Vitamin K-dependent protein Z (Proz) in Mus musculus

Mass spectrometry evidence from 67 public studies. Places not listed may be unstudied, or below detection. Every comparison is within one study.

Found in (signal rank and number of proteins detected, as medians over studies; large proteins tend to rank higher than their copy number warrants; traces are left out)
- ascites — no. 180 of 1500 (2 studies, 180 to 190)
- synovial fluid — no. 260 of 2000 (1 study)
- blood plasma — no. 160 of 450 (18 studies, middle half 150 to 200)
- blood serum — no. 150 of 350 (7 studies, 120 to 310)
- urine — no. 390 of 1300 (2 studies, 380 to 390)
- afferent mesenteric lymph — no. 230 of 330 (1 study)
- blood plasma (Mus musculus with Candida albicans) — no. 290 of 450 (1 study)
- bronchoalveolar lavage fluid — no. 590 of 1000 (2 studies, 530 to 650)
- liver — no. 3300 of 5900 (24 studies, middle half 2900 to 3900)
- lung — no. 4700 of 7700 (2 studies, 3600 to 5900)
- visceral adipose tissue — no. 5200 of 8700 (1 study)
- brown adipose tissue — no. 5000 of 7900 (1 study)
- subcutaneous adipose tissue — no. 5300 of 8700 (1 study)
- thoracic aorta — no. 5500 of 7900 (1 study)

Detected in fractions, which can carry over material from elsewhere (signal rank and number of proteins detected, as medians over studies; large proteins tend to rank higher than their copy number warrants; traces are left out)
- blood serum, VLDL — no. 89 of 960 (1 study)
- blood serum, glycoprotein enrichment — no. 140 of 600 (1 study)

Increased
- adenine-induced chronic kidney disease vs control diet, both vehicle-treated [tibial bone marrow of adult male C57BL/6JCrl mice]: 1.9-fold (n=5)
- wild-type Citrobacter rodentium infection vs uninfected [intestinal epithelial cells isolated from the colon of mice]: 1.8-fold (n=2)
- DEN-induced tumor vs nontumor tissue of DEN-treated mice [mitochondria isolated from liver of adult C3H/HeJ mice]: 1.7-fold (n=9)
- SEKI melanoma xenograft cachexia vs tumour-free controls, females [liver of BALB/c nude mice]: 1.4-fold (n=2)
- SEKI melanoma xenograft cachexia vs tumour-free controls, males [liver of BALB/c nude mice]: 1.4-fold (n=2)
- Pkp2 conditional knockout vs control [right ventricle of mice]: 1.7-fold (n=5)

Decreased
- Candida albicans infection vs naive, in wild-type mice [blood plasma of C57BL/6J wild-type mice]: 2-fold (n=6)
- yeast infection (72 h) vs naive, in wild-type mice [blood plasma of 8-week-old C57BL/6J wild-type mice]: 1.9-fold (n=6)
- 5 days after Trypanosoma brucei brucei infection vs before infection, in haptoglobin-knockout mice [blood plasma of haptoglobin-knockout mice]: 3-fold (n=4)
- 12 days after Trypanosoma brucei brucei infection vs before infection, in haptoglobin-knockout mice [blood plasma of haptoglobin-knockout mice]: 2-fold (n=3)
- malaria-associated ARDS at 7 days post-infection vs uninfected control [serum of adult male DBA/2 mice]: 13-fold (n=4)
- malaria-associated ARDS at 9 days post-infection vs uninfected control [serum of adult male DBA/2 mice]: 17-fold (n=4)
- malaria-associated ARDS at 7 days post-infection vs uninfected control [TCA/acetone-precipitated serum of adult male DBA/2 mice]: 12-fold (n=4)
- malaria-associated ARDS at 9 days post-infection vs uninfected control [TCA/acetone-precipitated serum of adult male DBA/2 mice]: 22-fold (n=4)
- liver-specific Lonp1 knockout vs wild type [liver of mice]: 2.7-fold (n=3)
- Ndufs4 knockout vs non-targeting control [allograft tumors of mouse melanoma cells grown in C57BL/6 mice]: 2.2-fold (n=4)
- 24 h 2D culture of primary hepatocytes vs whole liver [primary hepatocytes isolated from liver of adult male C57BL/6NTac mice and 2D-cultured vs liver of adult male C57BL/6NTac mice]: 2.8-fold (n=8)